== Escherichia coli hspQ – Heat shock protein HspQ ==

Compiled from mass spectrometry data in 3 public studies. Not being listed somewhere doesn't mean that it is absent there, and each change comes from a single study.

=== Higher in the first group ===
CP4-57 prophage deletion vs wild type, mid-log in LB [Escherichia coli BW25113 cultures]: 1.7x (n=3)
ssrA deletion vs wild type, mid-log in LB [Escherichia coli BW25113 cultures]: 1.8x (n=3)
CP4-57 prophage deletion vs wild type, both with pMW118 vector [Escherichia coli BW25113 cultures carrying the pMW118 vector]: 2.1x (n=3)
ssrA deletion vs wild type, both with pMW118 vector [Escherichia coli BW25113 cultures carrying the pMW118 vector]: 2.4x (n=3); this study has 2 more such comparisons
nitroxoline-resistant mutant M1 vs wild type [Escherichia coli ATCC 25922 grown to early stationary phase in Mueller-Hinton broth]: 3.6x (n=4)

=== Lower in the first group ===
corramycin (0.125x MIC) vs DMSO [Escherichia coli ATCC 25922 cells grown in LB to early stationary phase]: 3x (n=4)